Title: CALCOCO2 – calcium binding and coiled-coil domain 2, Equus caballus [ENSECAP00000013343]

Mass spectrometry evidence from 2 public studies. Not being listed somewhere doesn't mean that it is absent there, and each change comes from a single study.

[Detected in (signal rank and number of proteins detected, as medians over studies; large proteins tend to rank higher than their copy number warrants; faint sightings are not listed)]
left atrium — no. 2100 of 3800 (2 studies, 1800 to 2400)
left ventricle — no. 2200 of 3600 (2 studies, 1800 to 2700)
right atrium — no. 2400 of 3900 (2 studies, 1900 to 2800)
right ventricle — no. 2600 of 4600 (1 study)